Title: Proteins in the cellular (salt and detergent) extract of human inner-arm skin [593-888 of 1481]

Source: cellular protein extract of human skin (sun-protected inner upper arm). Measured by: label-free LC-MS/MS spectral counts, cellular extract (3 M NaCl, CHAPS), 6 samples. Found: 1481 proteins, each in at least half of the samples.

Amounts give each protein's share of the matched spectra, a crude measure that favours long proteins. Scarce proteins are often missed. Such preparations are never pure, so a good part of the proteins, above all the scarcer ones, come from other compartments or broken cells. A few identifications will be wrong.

SCP2: 0.031%, found in 5 of 6, annotated in: peroxisome and cytoplasm; GSTK1: 0.031%, annotated in: peroxisome; PSMD2: 0.031%; SOD2: 0.031%, annotated in: mitochondrion; FMOD: 0.031%, found in 5 of 6, annotated in: secreted and extracellular space; SERPINA6: 0.031%, annotated in: secreted; ALDOC: 0.031%; TUBB2A: 0.031%, annotated in: cytoplasm and cytoskeleton; GOT2: 0.031%, annotated in: mitochondrion and cell membrane; VDAC1: 0.031%, found in 5 of 6, annotated in: mitochondrion and cell membrane; RPL27: 0.031%, annotated in: cytoplasm and cytosol; PRXL2A: 0.031%, annotated in: cytoplasm and secreted; COPG1: 0.03%, annotated in: cytoplasm and Golgi; RARS1: 0.03%, found in 5 of 6, annotated in: cytoplasm and cytosol; PFKP: 0.03%, annotated in: cytoplasm; HNRNPA0: 0.03%, annotated in: nucleus; DDT: 0.03%, annotated in: cytoplasm; RTCB: 0.03%, found in 5 of 6, annotated in: nucleus and cytoplasm.
CKMT1A: 0.029%, found in 5 of 6, annotated in: mitochondrion; CALU: 0.029%, annotated in: endoplasmic reticulum and Golgi; ALDH7A1: 0.029%, annotated in: cytoplasm and cytosol; GPX1: 0.029%, annotated in: cytoplasm and mitochondrion; SUCLG2: 0.029%, annotated in: mitochondrion; NDRG2: 0.029%, annotated in: cytoplasm and perinuclear region; SNX2: 0.029%, annotated in: early endosome membrane and cell projection; CRABP2: 0.029%, annotated in: cytoplasm and endoplasmic reticulum; CD109: 0.029%, found in 5 of 6, annotated in: cell membrane; GGH: 0.029%, annotated in: secreted and extracellular space; RPL15: 0.029%, annotated in: cytoplasm; RPL22: 0.029%, annotated in: cytoplasm; PAFAH1B2: 0.029%, annotated in: cytoplasm; TSN: 0.029%, annotated in: cytoplasm and nucleus; GSTM1: 0.029%, found in 5 of 6, annotated in: cytoplasm; DBNL: 0.029%, annotated in: cytoplasm and cytoskeleton; PSMB3: 0.029%, annotated in: cytoplasm and nucleus; F12: 0.029%, annotated in: secreted.
PSAT1: 0.028%, found in 5 of 6; SDHA: 0.028%, annotated in: mitochondrion; SRSF1: 0.028%, annotated in: cytoplasm and nucleus; RPL17: 0.028%, annotated in: cytoplasm; PKP3: 0.028%, annotated in: nucleus and cell junction; ACLY: 0.028%, found in 5 of 6, annotated in: cytoplasm and cytosol; RPS16: 0.028%, annotated in: cytoplasm and nucleus; RPS6: 0.028%, annotated in: cytoplasm and nucleus; C1QBP: 0.028%, annotated in: mitochondrion and nucleus; CYB5A: 0.028%, annotated in: endoplasmic reticulum and microsome membrane; NARS1: 0.028%, found in 5 of 6, annotated in: cytoplasm; CST6: 0.028%, annotated in: secreted; EEF1D: 0.028%, annotated in: nucleus; RPS24: 0.028%, annotated in: cytoplasm and nucleus; LASP1: 0.028%, annotated in: cytoplasm and cell cortex; RPL35: 0.028%, annotated in: cytoplasm; FERMT2: 0.028%, annotated in: cytoplasm and cell cortex; KRTDAP: 0.028%, annotated in: secreted.
S100A8: 0.027%, annotated in: secreted and cytoplasm; ATIC: 0.027%, found in 5 of 6, annotated in: cytoplasm and cytosol; HK1: 0.027%, found in 5 of 6, annotated in: mitochondrion and cytoplasm; ECH1: 0.027%, annotated in: mitochondrion and peroxisome; SERPINH1: 0.027%, found in 4 of 6, annotated in: endoplasmic reticulum; TYMP: 0.027%; RAC1: 0.027%, found in 5 of 6, annotated in: cell membrane and melanosome; AKR7A2: 0.027%, annotated in: mitochondrion and Golgi; ARCN1: 0.027%, found in 5 of 6, annotated in: cytoplasm and Golgi; GGCT: 0.027%, found in 5 of 6; SCARB2: 0.027%, found in 5 of 6, annotated in: lysosome; GNG12: 0.027%, annotated in: cell membrane; APOC1: 0.027%, annotated in: secreted; AP2M1: 0.027%, found in 5 of 6, annotated in: cell membrane and membrane; TTR: 0.027%, annotated in: secreted and cytoplasm; IGKV3D-20: 0.026%, annotated in: secreted and cell membrane; HNRNPR: 0.026%, annotated in: nucleus and microsome; RPS26: 0.026%, annotated in: cytoplasm and cytosol.
PPP1R7: 0.026%, annotated in: nucleus; PHB1: 0.026%, found in 5 of 6, annotated in: mitochondrion and nucleus; ILK: 0.026%, found in 5 of 6, annotated in: cell junction and focal adhesion; G6PD: 0.026%, found in 5 of 6, annotated in: cytoplasm and cytosol; MPST: 0.026%, annotated in: cytoplasm and mitochondrion; H1-10: 0.026%, annotated in: nucleus and chromosome; GNPDA1: 0.026%, annotated in: cytoplasm; DPT: 0.026%, annotated in: secreted and extracellular space; EPB41L2: 0.026%, found in 5 of 6, annotated in: cytoplasm and cytoskeleton; PAFAH1B1: 0.026%, annotated in: cytoplasm and cytoskeleton; SRI: 0.026%, annotated in: cytoplasm and sarcoplasmic reticulum membrane; FARSB: 0.026%, found in 5 of 6, annotated in: cytoplasm; RPS17: 0.026%, annotated in: cytoplasm and nucleus; PSMB4: 0.026%, annotated in: cytoplasm and nucleus; CORO1A: 0.026%, annotated in: cytoplasm and cytoskeleton; HSPA2: 0.026%, found in 5 of 6, annotated in: cytoplasm and cytoskeleton; RPS10: 0.026%, annotated in: cytoplasm and nucleus; TPT1: 0.025%, annotated in: cytoplasm.
RPL30: 0.025%, annotated in: cytoplasm; PSMC3: 0.025%, annotated in: cytoplasm and nucleus; EIF2S3: 0.025%, found in 5 of 6, annotated in: cytoplasm and cytosol; PDHA1: 0.025%, found in 5 of 6, annotated in: mitochondrion; MARCKS: 0.025%, annotated in: cell membrane and cytoplasm; DLD: 0.025%, annotated in: mitochondrion and nucleus; CTSB: 0.025%, annotated in: lysosome and melanosome; SLC25A3: 0.025%, annotated in: mitochondrion; RPL4: 0.025%, annotated in: cytoplasm; ARPC3: 0.025%, annotated in: cytoplasm and cytoskeleton; PHPT1: 0.025%, annotated in: cytoplasm; EEF1B2: 0.025%; GPX3: 0.025%, annotated in: secreted; ATP6V1A: 0.025%, annotated in: cytoplasm and cytosol; SNCA: 0.025%, annotated in: cytoplasm and membrane; NME2: 0.024%, annotated in: cytoplasm and cell projection; PARVA: 0.024%, annotated in: cell junction and focal adhesion; MYL9: 0.024%, annotated in: cytoplasm and cytoskeleton.
TBCA: 0.024%, found in 5 of 6, annotated in: cytoplasm and cytoskeleton; ATP5PB: 0.024%, annotated in: mitochondrion; GOT1: 0.024%, found in 4 of 6, annotated in: cytoplasm; TWF2: 0.024%, annotated in: cytoplasm and cytoskeleton; SQOR: 0.024%, annotated in: mitochondrion; GPNMB: 0.024%, annotated in: cell membrane and melanosome membrane; PCMT1: 0.024%, annotated in: cytoplasm and cytosol; IL1RN: 0.024%, found in 5 of 6, annotated in: secreted and cytoplasm; PHB2: 0.024%, annotated in: mitochondrion and cytoplasm; DARS1: 0.024%, annotated in: cytoplasm and cytosol; WARS1: 0.024%, annotated in: cytoplasm; TARDBP: 0.024%, annotated in: nucleus and cytoplasm; ASPH: 0.024%, annotated in: endoplasmic reticulum and sarcoplasmic reticulum membrane; GMFB: 0.024%, found in 5 of 6; RPL23: 0.024%, annotated in: cytoplasm; ECI1: 0.024%, annotated in: mitochondrion; CORO1B: 0.024%, found in 5 of 6, annotated in: cytoplasm and cytoskeleton; RPS20: 0.024%, found in 5 of 6, annotated in: cytoplasm.
CTSC: 0.024%, annotated in: lysosome; H2AZ1: 0.024%, annotated in: nucleus and chromosome; PSMD6: 0.024%, found in 5 of 6; CLIC4: 0.023%, annotated in: cytoplasm and cytoskeleton; BLVRA: 0.023%, annotated in: cytoplasm and cytosol; TPD52L2: 0.023%; PSMC6: 0.023%, annotated in: cytoplasm and nucleus; UBE2L3: 0.023%, found in 4 of 6, annotated in: nucleus and cytoplasm; CDH13: 0.023%, annotated in: cell membrane and cytoplasm; HNRNPH1: 0.023%, annotated in: nucleus and nucleoplasm; ETFB: 0.023%, annotated in: mitochondrion; LGALSL: 0.023%, found in 5 of 6; CNBP: 0.023%, found in 5 of 6, annotated in: nucleus and cytoplasm; ST13P5: 0.023%, annotated in: cytoplasm; NCCRP1: 0.023%, annotated in: cytoplasm; MAPRE1: 0.023%, annotated in: cytoplasm and cytoskeleton; PURA: 0.023%, annotated in: nucleus; EHD4: 0.023%, found in 5 of 6, annotated in: early endosome membrane and recycling endosome membrane.
PICALM: 0.023%, annotated in: cell membrane and membrane; CKAP4: 0.023%, annotated in: endoplasmic reticulum and cell membrane; NACA: 0.023%, annotated in: cytoplasm and nucleus; PRKACA: 0.023%, found in 5 of 6, annotated in: cytoplasm and cell membrane; C6: 0.023%, annotated in: secreted and target cell membrane; SUCLG1: 0.023%, found in 5 of 6, annotated in: mitochondrion; TUBA1A: 0.023%, annotated in: cytoplasm and cytoskeleton; SERBP1: 0.023%, annotated in: cytoplasm and nucleus; ERAP1: 0.023%, found in 4 of 6, annotated in: endoplasmic reticulum; CIRBP: 0.022%, annotated in: nucleus and nucleoplasm; PSMC5: 0.022%, found in 5 of 6, annotated in: cytoplasm and nucleus; ASPRV1: 0.022%, annotated in: membrane; ERH: 0.022%, annotated in: nucleus; RPS21: 0.022%, annotated in: cytoplasm and cytosol; BPGM: 0.022%, found in 4 of 6; HLA-DRA: 0.022%, annotated in: cell membrane and endoplasmic reticulum; TRIM28: 0.022%, annotated in: nucleus; NAPA: 0.022%, found in 5 of 6, annotated in: cell membrane.
SRSF2: 0.022%, found in 5 of 6, annotated in: nucleus and nucleoplasm; PYGL: 0.022%, found in 4 of 6, annotated in: cytoplasm and cytosol; RAB10: 0.022%, annotated in: cytoplasmic vesicle membrane and Golgi; H2BC5: 0.022%, annotated in: nucleus and chromosome; HOPX: 0.022%, found in 5 of 6, annotated in: nucleus and cytoplasm; EPRS1: 0.022%, found in 5 of 6, annotated in: cytoplasm and cytosol; ATP5PO: 0.022%, annotated in: mitochondrion; VDAC2: 0.022%, annotated in: mitochondrion and membrane; KHSRP: 0.022%, annotated in: nucleus and cytoplasm; PSMD5: 0.021%; CTNNB1: 0.021%, found in 4 of 6, annotated in: cytoplasm and nucleus; RAP1B: 0.021%, annotated in: cell membrane and cytoplasm; CAVIN3: 0.021%, annotated in: cytoplasm and membrane; RAB1B: 0.021%, annotated in: cytoplasm and membrane; PGRMC1: 0.021%, annotated in: microsome membrane and smooth endoplasmic reticulum membrane; RPS14: 0.021%, annotated in: cytoplasm and nucleus; SLC2A1: 0.021%, annotated in: cell membrane and melanosome; RPS18: 0.021%, annotated in: cytoplasm.
ARPC5: 0.021%, found in 5 of 6, annotated in: cytoplasm and cytoskeleton; RUVBL1: 0.021%, annotated in: nucleus and nucleoplasm; ANG: 0.021%, annotated in: secreted and nucleus; PSMB6: 0.021%, found in 4 of 6, annotated in: cytoplasm and nucleus; GM2A: 0.021%, found in 5 of 6, annotated in: lysosome; RPLP1: 0.021%; EHD1: 0.021%, found in 5 of 6, annotated in: recycling endosome membrane and early endosome membrane; GLTP: 0.021%, found in 5 of 6, annotated in: cytoplasm; RPL10: 0.021%, found in 5 of 6, annotated in: cytoplasm; NAPRT: 0.021%, annotated in: cytoplasm and cytosol; TMOD3: 0.021%, annotated in: cytoplasm and cytoskeleton; CPNE1: 0.021%, annotated in: nucleus and cytoplasm; SRP9: 0.021%, annotated in: cytoplasm; PREP: 0.021%, annotated in: cytoplasm; CYB5R1: 0.02%, found in 5 of 6, annotated in: membrane; SNX6: 0.02%, annotated in: early endosome and early endosome membrane; NCBP2AS2: 0.02%; COPB1: 0.02%, annotated in: cytoplasm and Golgi.
CD9: 0.02%, annotated in: cell membrane and membrane; PCBP2: 0.02%, annotated in: nucleus and cytoplasm; RPL31: 0.02%, annotated in: cytoplasm; H2AC21: 0.02%, annotated in: nucleus and chromosome; TRIM29: 0.02%, found in 5 of 6, annotated in: cytoplasm and lysosome; ATP1B3: 0.02%, found in 5 of 6, annotated in: apical cell membrane and basolateral cell membrane; MYOF: 0.02%, annotated in: cell membrane and nucleus; KARS1: 0.02%, annotated in: cytoplasm and cytosol; TPD52: 0.02%, found in 5 of 6; EIF1AX: 0.02%, annotated in: cytoplasm; VPS26A: 0.02%, found in 5 of 6, annotated in: cytoplasm and endosome membrane; CD163: 0.02%, annotated in: secreted and cell membrane; TUBB6: 0.02%, found in 5 of 6, annotated in: cytoplasm and cytoskeleton; RO60: 0.02%, found in 4 of 6, annotated in: cytoplasm; PSMD13: 0.019%, found in 4 of 6; PGM5: 0.019%, annotated in: cell junction and adherens junction; SAR1A: 0.019%, found in 5 of 6, annotated in: endoplasmic reticulum and Golgi; USP14: 0.019%, found in 5 of 6, annotated in: cytoplasm and cell membrane.
DCXR: 0.019%, annotated in: membrane; UQCRC2: 0.019%, found in 5 of 6, annotated in: mitochondrion; ATP2B4: 0.019%, found in 4 of 6, annotated in: cell membrane and cell projection; RBMX: 0.019%, annotated in: nucleus; HIBADH: 0.019%, annotated in: mitochondrion; RBM3: 0.019%, annotated in: nucleus and cytoplasm; SAA4: 0.019%, annotated in: secreted; COPB2: 0.019%, annotated in: cytoplasm and cytosol; ADIRF: 0.019%, annotated in: nucleus; GSTM2: 0.019%, found in 5 of 6, annotated in: cytoplasm; HARS1: 0.019%, found in 4 of 6, annotated in: cytoplasm; SEPTIN9: 0.018%, found in 5 of 6, annotated in: cytoplasm and cytoskeleton; FAM180B: 0.018%, found in 5 of 6, annotated in: secreted; UQCRC1: 0.018%, annotated in: mitochondrion; ME1: 0.018%, found in 4 of 6, annotated in: cytoplasm; HEBP2: 0.018%, found in 5 of 6, annotated in: cytoplasm and mitochondrion; MTAP: 0.018%, annotated in: cytoplasm and nucleus; KLKB1: 0.018%, annotated in: secreted.
TMPO: 0.018%, found in 5 of 6, annotated in: nucleus and cytoplasm; EIF1: 0.018%, annotated in: cytoplasm; CSTA: 0.018%, found in 5 of 6, annotated in: cytoplasm; ADD3: 0.018%, found in 5 of 6, annotated in: cytoplasm and cytoskeleton; EIF4G1: 0.018%, found in 5 of 6, annotated in: cytoplasm and nucleus; DNAJB1: 0.018%, found in 5 of 6, annotated in: cytoplasm and nucleus; PSMC2: 0.018%, found in 4 of 6, annotated in: cytoplasm; KIF5B: 0.018%, annotated in: cytoplasm and cytoskeleton; RPS2: 0.018%, annotated in: cytoplasm and nucleus; TES: 0.018%, found in 5 of 6, annotated in: cytoplasm and cell junction; ATP5MF: 0.018%, annotated in: mitochondrion; UGDH: 0.018%; QARS1: 0.018%, found in 5 of 6, annotated in: cytoplasm and cytosol; IL18: 0.018%, annotated in: cytoplasm and cytosol; XPNPEP1: 0.018%, annotated in: cytoplasm and cytosol; GNAS: 0.018%, found in 5 of 6, annotated in: cell membrane; RPS25: 0.018%, annotated in: cytoplasm; PDCD5: 0.018%.
SNX3: 0.018%, found in 5 of 6, annotated in: early endosome and cytoplasmic vesicle; IGKV1-6: 0.017%, annotated in: secreted and cell membrane; ATP5F1D: 0.017%, annotated in: mitochondrion; EIF4A3: 0.017%, annotated in: nucleus and cytoplasm; PLIN1: 0.017%, found in 3 of 6, annotated in: endoplasmic reticulum and lipid droplet; RPL13A: 0.017%, annotated in: cytoplasm; RPL14: 0.017%, annotated in: cytoplasm; RPL38: 0.017%, annotated in: cytoplasm; VPS29: 0.017%, annotated in: cytoplasm and membrane; ERP29: 0.017%, found in 5 of 6, annotated in: endoplasmic reticulum and melanosome; C4B: 0.017%, annotated in: secreted and synapse; HNRNPDL: 0.017%, found in 5 of 6, annotated in: nucleus and cytoplasm; RBM12: 0.017%, found in 5 of 6, annotated in: nucleus; RRAS: 0.017%, annotated in: cell membrane; NUMA1: 0.017%, annotated in: nucleus and nucleoplasm; EPPK1: 0.017%, found in 5 of 6, annotated in: cytoplasm and cytoskeleton; NSFL1C: 0.017%, annotated in: nucleus and Golgi; HSPB6: 0.017%, found in 3 of 6, annotated in: cytoplasm and nucleus.
DYNLRB1: 0.017%, found in 5 of 6, annotated in: cytoplasm and cytoskeleton; ELN: 0.017%, found in 5 of 6, annotated in: secreted and extracellular space; LYPD3: 0.017%, annotated in: cell membrane; RBBP4: 0.017%, annotated in: nucleus and chromosome; PRPS1: 0.017%, found in 5 of 6; IGHV3-74: 0.017%, annotated in: secreted and cell membrane; AKR1C3: 0.017%, annotated in: cytoplasm; HIBCH: 0.017%, found in 4 of 6, annotated in: mitochondrion; CNN3: 0.017%; RALA: 0.017%, found in 5 of 6, annotated in: cell membrane and cleavage furrow; IMPDH2: 0.017%, annotated in: cytoplasm and nucleus; ENOPH1: 0.017%, found in 5 of 6, annotated in: cytoplasm and nucleus; PSMD3: 0.017%, found in 5 of 6; RAB6A: 0.017%, annotated in: Golgi and cytoplasmic vesicle; PPT1: 0.017%, annotated in: lysosome and secreted; YBX3: 0.016%, found in 5 of 6, annotated in: cytoplasm and nucleus; DNM1L: 0.016%, found in 5 of 6, annotated in: cytoplasm and cytosol; PSMC1: 0.016%, annotated in: cytoplasm and nucleus.
MIF: 0.016%, annotated in: secreted and cytoplasm; PRCP: 0.016%, annotated in: lysosome; CSNK1A1: 0.016%, found in 5 of 6, annotated in: cytoplasm and cytoskeleton; COPS3: 0.016%, found in 5 of 6, annotated in: cytoplasm and nucleus; TPM2: 0.016%, found in 5 of 6, annotated in: cytoplasm and cytoskeleton; CRIP2: 0.016%; PSMB2: 0.016%, annotated in: cytoplasm and nucleus; COL6A6: 0.016%, found in 5 of 6, annotated in: secreted and extracellular space.